Trpc4, Short transient receptor potential channel 4, Rattus norvegicus

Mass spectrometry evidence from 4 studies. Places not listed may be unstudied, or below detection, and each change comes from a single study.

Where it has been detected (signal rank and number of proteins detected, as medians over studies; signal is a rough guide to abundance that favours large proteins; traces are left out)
lateral septum; rank 2100 of 3800 (1 study)
hippocampus; rank 4100 of 7300 (2 studies, 3300 to 5000)

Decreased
thapsigargin 200 nM (16 h) vs untreated [rat INS-1E insulinoma cells]: 1.5× (n=2)
thapsigargin 200 nM (24 h) vs untreated [rat INS-1E insulinoma cells]: 1.8× (n=2)